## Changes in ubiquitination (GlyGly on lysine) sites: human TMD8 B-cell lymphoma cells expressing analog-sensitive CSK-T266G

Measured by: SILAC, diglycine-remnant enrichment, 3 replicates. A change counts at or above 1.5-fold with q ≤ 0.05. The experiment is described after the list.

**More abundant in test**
Symbol,Site,Accession,Protein name,Fold
PSTPIP2,K299,Q9H939,Proline-serine-threonine phosphatase-interacting protein 2,9.6×
HCK,K147,P08631,Tyrosine-protein kinase HCK,5.1×
LYN,K278,P07948,Tyrosine-protein kinase Lyn,4.3×
EPN2,K135,O95208,Epsin-2,4.2×
HCK,K326,P08631,Tyrosine-protein kinase HCK,4.2×
LYN,K162,P07948,Tyrosine-protein kinase Lyn,4.2×
LYN,K213,P07948,Tyrosine-protein kinase Lyn,4×
LYN,K338,P07948,Tyrosine-protein kinase Lyn,3.9×
HCK,K28,P08631,Tyrosine-protein kinase HCK,3.8×
CCT3,K78,P49368,T-complex protein 1 subunit gamma,3.8×
ATP6V0D1,K343,P61421,V-type proton ATPase subunit d 1,2.9×
INPPL1,K331,O15357,"Phosphatidylinositol 3,4,5-trisphosphate 5-phosphatase 2",2.8×
ATP1A1,K671,P05023,Sodium/potassium-transporting ATPase subunit alpha-1,2.6×
SIT1,K147,Q9Y3P8,Signaling threshold-regulating transmembrane adapter 1,2.5×
LYN,K40,P07948,Tyrosine-protein kinase Lyn,2.4×
INPP5D,K141,Q92835,"Phosphatidylinositol 3,4,5-trisphosphate 5-phosphatase 1",2.3×
INPP5D,K24,Q92835,"Phosphatidylinositol 3,4,5-trisphosphate 5-phosphatase 1",2.3×
LYN,K9,P07948,Tyrosine-protein kinase Lyn,2.2×
HCK,K60,P08631,Tyrosine-protein kinase HCK,2.1×
LYN,K20,P07948,Tyrosine-protein kinase Lyn,2×

What differed: 3-IB-PP1 (15 min) vs DMSO. TMD8 diffuse large B-cell lymphoma cells expressing a gatekeeper mutant of CSK (T266G) were treated with the analog 3-IB-PP1, which inhibits only the mutant kinase, or with DMSO for 15 minutes. Losing CSK activity removes the inhibitory phosphorylation on Src-family kinases such as LYN and HCK. Ubiquitin-modified lysines were enriched via the diglycine remnant and compared by SILAC.

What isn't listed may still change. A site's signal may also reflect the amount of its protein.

PSTPIP2 K299 shows the largest rise, followed by several LYN and HCK lysines, epsin-2 and the phosphatases SHIP1 and SHIP2. No site decreased significantly.